# Rat NR8383 macrophages treated with 10 µg/ml Poly(I:C) versus DMSO vehicle

Rat NR8383 alveolar macrophages were exposed for 24 h to 10 µg/ml Poly(I:C), a double-stranded RNA analogue that activates Toll-like receptor 3, and compared with cells receiving only the DMSO vehicle. The experiment was part of a design testing Poly(I:C) together with an inhibitor of proprotein convertases.

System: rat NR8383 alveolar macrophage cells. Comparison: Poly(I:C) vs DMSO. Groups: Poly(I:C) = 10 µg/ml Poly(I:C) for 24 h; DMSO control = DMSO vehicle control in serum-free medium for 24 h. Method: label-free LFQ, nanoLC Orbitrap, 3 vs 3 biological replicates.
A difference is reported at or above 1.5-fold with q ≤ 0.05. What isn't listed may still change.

Of 1157 proteins compared, 3 were higher and none lower in “Poly(I:C)” than in “DMSO control”.

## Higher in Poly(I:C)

| gene | protein | fold change |
| --- | --- | --- |
| Mx1 | Interferon-induced GTP-binding protein Mx1 | 200x |
| Oasl | 2'-5'-oligoadenylate synthase-like protein 1 | 13x |
| Tap1 | Antigen peptide transporter 1 | 3.7x |

Mx1 rises most strongly, followed by Oasl and the antigen peptide transporter Tap1, which moves peptides into the endoplasmic reticulum for MHC class I presentation; all are interferon-inducible.